== LOC100807657 – Hyaluronan/mRNA-binding protein domain-containing protein in Glycine max ==

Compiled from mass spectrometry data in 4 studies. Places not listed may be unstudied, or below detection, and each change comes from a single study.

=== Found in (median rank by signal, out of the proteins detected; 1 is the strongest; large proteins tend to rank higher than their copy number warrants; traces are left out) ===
radicle	rank 410 of 3100 (1 study)
tempeh (microbial community with Glycine max)	rank 370 of 1100 (1 study)
alternative protein food	rank 1100 of 4300 (1 study)
seed	rank 1700 of 3500 (1 study)